RHTO_05162 Elongation factor Tu, Rhodotorula toruloides

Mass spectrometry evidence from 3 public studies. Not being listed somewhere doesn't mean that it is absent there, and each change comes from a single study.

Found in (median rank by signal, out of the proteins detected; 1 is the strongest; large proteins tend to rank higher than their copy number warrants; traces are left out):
cultured cells: #120 of 2800 (3 studies, 82 to 130)

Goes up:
Rhodotorula toruloides cells grown on xylose in batch bioreactors | adapted strain with 20 mmol/L H2O2 (171 h) vs parental strain without H2O2 (168 h), both in late stationary phase | 2-fold (n=3)

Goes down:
Rhodotorula toruloides CBS 14 cells grown in batch bioreactor cultures under nitrogen limitation | xylose vs glucose as sole carbon source | 1.7-fold (n=3)
Rhodotorula toruloides cells grown on xylose in batch bioreactors | 120 h stationary phase vs 48 h exponential phase | 1.5-fold (n=3)
Rhodotorula toruloides cells grown on xylose in batch bioreactors | 168 h late stationary phase vs 48 h exponential phase | 1.5-fold (n=3)
Rhodotorula toruloides CCT 7815 cells grown in batch bioreactors in chemically defined mineral medium | xylose vs glucose as carbon source, exponential phase | 3.8-fold (n=2)